== PRKR-interacting protein 1 (Prkrip1), Mus musculus ==

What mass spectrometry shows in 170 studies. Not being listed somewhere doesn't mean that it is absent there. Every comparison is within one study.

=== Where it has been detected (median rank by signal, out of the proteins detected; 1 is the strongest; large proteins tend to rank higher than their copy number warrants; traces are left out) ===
* B16-F10 cells — rank 1000 of 7400 (1 study)
* hepatoma cells — rank 1300 of 8600 (1 study)
* MEF cells — rank 1200 of 5100 (1 study)
* induced regulatory T cells — rank 1400 of 3800 (1 study)
* bone marrow neutrophils — rank 1500 of 4200 (1 study)
* mammary xenograft tumor (Homo sapiens with Mus musculus) — rank 2100 of 8100 (1 study)
* T cells — rank 2100 of 7400 (1 study)
* BV-2 cells — rank 2100 of 6200 (3 studies, 1700 to 3300)
* Hepa 1-6 cells — rank 2200 of 6100 (2 studies, 1300 to 3000)
* cortical neurons — rank 2300 of 7000 (2 studies, 1400 to 3300)
* MH22a cells — rank 2200 of 6300 (1 study)
* small cell lung cancer cells — rank 2200 of 5700 (1 study)
* BMA3.1A7 cells — rank 2200 of 5500 (1 study)
* ovary — rank 2700 of 7900 (1 study)
* Pfa1 embryonic fibroblasts — rank 1300 of 1900 (1 study)
* pancreatic cancer cells — rank 2600 of 7100 (1 study)
* embryo head — rank 2700 of 7400 (1 study)
* posterior presomitic mesoderm — rank 2700 of 7400 (1 study)
* lymph node T cells — rank 2700 of 7000 (1 study)
* somites — rank 2800 of 7500 (1 study)
* B cells — rank 2300 of 4700 (2 studies, 1800 to 2700)
* mIMCD-3 cells — rank 2300 of 5100 (2 studies, 2000 to 2700)
* anterior presomitic mesoderm — rank 2900 of 7500 (1 study)
* neural retina — rank 2700 of 6200 (2 studies, 2200 to 3200)
* CD8+ T cells — rank 2800 of 6600 (11 studies, middle half 2300 to 3000)
* IMG microglial cells — rank 3000 of 7700 (2 studies, 1900 to 4000)
* CLU177 cells — rank 2200 of 4100 (1 study)
* immortalized bone marrow-derived macrophages — rank 2500 of 5400 (2 studies, 2100 to 2900)
* NIH-3T3 cells — rank 2800 of 6800 (3 studies, 2400 to 4200)
* RAW264.7 cells (Mus musculus with Streptococcus suis) — rank 1900 of 2800 (1 study)
* Neuro-2a cells — rank 3000 of 7200 (2 studies, 2700 to 3400)
* spermatocytes — rank 3000 of 7000 (1 study)
* pancreatic cancer organoids — rank 2600 of 5100 (1 study)
* RAW264.7 cells — rank 2800 of 6200 (1 study)
* naive CD8+ T cells — rank 2500 of 4700 (2 studies, 2300 to 2700)
* pluripotent stem cells — rank 3100 of 7000 (1 study)
* retina — rank 2500 of 4600 (4 studies, 1000 to 3100)
* spinal cord stem cell cultures — rank 2600 of 4900 (1 study)
* MutuDC cells — rank 3100 of 6400 (1 study)
* CD4+ T cells — rank 3200 of 7100 (6 studies, 2500 to 3500)
* spleen B cells — rank 3000 of 5900 (2 studies, 2800 to 3200)
* muscle stem cells — rank 3300 of 6900 (1 study)
* microglia — rank 3300 of 7000 (5 studies, 2500 to 5400)
* LM3 cells — rank 3000 of 5800 (1 study)
* Pfa1 cells — rank 2600 of 4100 (1 study)
* embryonic stem cells — rank 3200 of 6200 (12 studies, middle half 3000 to 3900)
* embryonic fibroblasts — rank 3400 of 6700 (11 studies, middle half 2200 to 4000)
* marginal zone B cells — rank 2900 of 4900 (1 study)
* splenic marginal zone B cells — rank 3000 of 4900 (1 study)
* KP-1 cells — rank 2500 of 3600 (1 study)
* CGR8 cells — rank 3300 of 6000 (1 study)
* forebrain excitatory neurons — rank 2900 of 4700 (1 study)
* Ba/F3 cells — rank 3200 of 5300 (2 studies, 3000 to 3300)
* Paneth cells (Mus musculus with Salmonella enterica) — rank 2900 of 4600 (1 study)
* kidney medullary cells — rank 2800 of 4200 (1 study)
* testis — rank 4000 of 8400 (3 studies, 3700 to 4400)
* blood myeloid cells — rank 3400 of 6000 (1 study)
* natural killer cells — rank 3000 of 4600 (1 study)
* Th17 cells — rank 3400 of 6000 (1 study)
* T-cell blasts — rank 2800 of 4100 (1 study)
* Paneth cells — rank 3000 of 4600 (1 study)
* blood progenitor cells — rank 4100 of 8300 (1 study)
* gastruloids — rank 3200 of 5000 (1 study)
* colon epithelial cells — rank 3500 of 5800 (2 studies, 3200 to 3700)
* J774A.1 cells — rank 3500 of 5900 (1 study)
* B16 cells — rank 3400 of 5600 (1 study)
* striatum — rank 4400 of 8800 (1 study)
* head — rank 3600 of 5800 (1 study)
* hematopoietic progenitor cells — rank 3900 of 6600 (1 study)
* heart — rank 3400 of 4800 (1 study)
* embryo — rank 3700 of 5700 (1 study)
* kidney — rank 4600 of 8700 (2 studies, 3600 to 5500)
* brain — rank 4500 of 8300 (3 studies, 4300 to 5200)
* thymus — rank 4400 of 7900 (2 studies, 3800 to 5100)
* colon — rank 4800 of 9400 (2 studies, 3600 to 6000)
* LLC cells — rank 3700 of 5500 (1 study)
* E0771 cells — rank 3900 of 6000 (1 study)
* tenocytes — rank 3900 of 6200 (1 study)
* cultured microglia — rank 4200 of 7000 (1 study)
* spleen — rank 4400 of 7500 (3 studies, 2400 to 4700)
* hepatocytes — rank 4300 of 7100 (2 studies)
* ML-1 cells — rank 4300 of 7000 (1 study)
* cancer-associated fibroblasts — rank 3800 of 5500 (1 study)
* podocytes — rank 4500 of 7400 (1 study)
* spinal cord macrophages — rank 4700 of 8400 (1 study)
* cytotoxic T cells — rank 4200 of 6400 (2 studies, 3700 to 4600)
* liver — rank 4500 of 7200 (8 studies, middle half 3600 to 5300)
* spermatogonia — rank 4600 of 7300 (1 study)
* cerebral cortex — rank 4400 of 6800 (1 study)
* brown adipose tissue — rank 4900 of 7900 (1 study)
* cerebellum — rank 4500 of 6700 (2 studies)
* round spermatids — rank 4700 of 7000 (1 study)
* visceral adipose tissue — rank 5200 of 8700 (1 study)
* Th2 cells — rank 4800 of 7200 (1 study)
* bone marrow-derived macrophages — rank 5000 of 7800 (1 study)
* lung — rank 5200 of 8400 (3 studies, 3200 to 5700)
* C2C12 cells — rank 4900 of 7200 (1 study)
* pancreas — rank 5200 of 7900 (1 study)
* hippocampus — rank 5500 of 8400 (1 study)
* fibroblasts — rank 5500 of 7900 (1 study)
* primary neurons — rank 6200 of 9200 (1 study)
* glomeruli — rank 6600 of 9700 (1 study)

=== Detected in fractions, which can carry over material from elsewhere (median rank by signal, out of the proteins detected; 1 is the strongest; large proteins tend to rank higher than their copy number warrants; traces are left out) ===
* brain microvessels, microvascular fragments — rank 1700 of 9100 (1 study)
* embryonic stem cells, chromatin — rank 1800 of 7900 (1 study)

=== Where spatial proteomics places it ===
* nucleus, non-chromatin — E14TG2a cells

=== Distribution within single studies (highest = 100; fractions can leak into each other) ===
* blastocyst 100, morula 62, 8-cell embryo 49, 4-cell embryo 32, down to MII oocytes 25
* microglia 100, BV-2 cells 57, cultured microglia 29

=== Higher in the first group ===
* 8-cell embryo vs 4-cell embryo [mouse oocytes and preimplantation embryos]: 1.5-fold (n=3)
* 48 h of epiblast-like cell induction vs untreated [mouse embryonic stem cells (E14TG2a) differentiated towards epiblast-like cells]: 1.7-fold (n=4)
* 72 h of epiblast-like cell induction vs untreated [mouse embryonic stem cells (E14TG2a) differentiated towards epiblast-like cells]: 1.7-fold (n=4)
* epiblast-like stem cells (72 h) vs 2iL ground state [mouse E14Tg2a embryonic stem cells]: 1.5-fold (n=3)
* LPS (6 h) vs untreated [immortalized mouse macrophages (wild type)]: 4.7-fold (n=3)
* LPS (24 h) vs untreated [immortalized mouse macrophages (wild type)]: 4.1-fold (n=3)
* LPS (6 h) vs untreated, in MARCKS knockout cells [immortalized mouse macrophages with CRISPR MARCKS knockout]: 2.7-fold (n=3)
* LPS (24 h) vs untreated, in MARCKS knockout cells [immortalized mouse macrophages with CRISPR MARCKS knockout]: 3.2-fold (n=3)
* wild-type Citrobacter rodentium infection vs uninfected [intestinal epithelial cells isolated from the colon of mice]: 2.4-fold (n=2)
* hepatocyte Tsc1 knockout with RagA GTP vs wild type [livers of adult female mice after 24 h fasting]: 1.8-fold (n=4)
* low arginine vs normal arginine medium, both with GCN2iB [mouse MBEC4 brain microvascular endothelial cells]: 1.8-fold (n=3)
* valinomycin with oleic acid vs valinomycin alone [mouse NIH-3T3 fibroblasts]: quantified only in Valinomycin + oleic acid (n=3)
* postnatal day 5 vs day 2 [oocytes isolated from mouse ovaries]: 1.9-fold (n=6)
* zygotene vs leptotene spermatocytes [sorted male germ cells from mouse testis]: 1.6-fold (n=3)

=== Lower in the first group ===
* anti-CD40 (40 h) vs naive [B cells purified from lymph nodes of adult C57BL/6 mice]: 3.2-fold (n=3)
* anti-CD40 + IL-4 (40 h) vs naive [B cells purified from lymph nodes of adult C57BL/6 mice]: 2-fold (n=3)
* anti-IgM (40 h) vs naive [B cells purified from lymph nodes of adult C57BL/6 mice]: 3.6-fold (n=3)
* anti-IgM + anti-CD40 (40 h) vs naive [B cells purified from lymph nodes of adult C57BL/6 mice]: 2.8-fold (n=3); this study has 2 more such comparisons
* Compound 27 Elovl1 inhibitor (5 days) vs vehicle [cytoplasmic fraction of bone marrow cells from INR leukemic mice co-cultured with bone marrow endothelial cells]: 1.6-fold (n=3)
* CYLD-deficient vs wild-type, day 3 of reprogramming [mouse embryonic fibroblasts and early iPSC colonies during reprogramming with Yamanaka factors]: 2.1-fold (n=3)
* CYLD-deficient vs wild-type, day 4 of reprogramming [mouse embryonic fibroblasts and early iPSC colonies during reprogramming with Yamanaka factors]: 1.7-fold (n=3)
* NPLC0393 vs no NPLC0393, both with CCl4 [liver of male C57BL/6 mice]: 1.5-fold (n=3)
* early pachytene vs zygotene spermatocytes [sorted male germ cells from mouse testis]: 1.5-fold (n=3)

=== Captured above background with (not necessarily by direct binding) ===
* Biotin-pd7SK pull-down vs scrambled Biotin-scr control [streptavidin pull-downs with biotinylated RNA oligonucleotides from lysate of mouse NSC-34 cells]: 870-fold (n=3)

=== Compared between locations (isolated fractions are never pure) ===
* GFP-positive interneurons vs GFP-negative cells, both sham [Mus musculus]: 20-fold higher (n=6)
* outer nuclear layer vs photoreceptor segments, in control mice [Mus musculus]: 10-fold higher (n=6)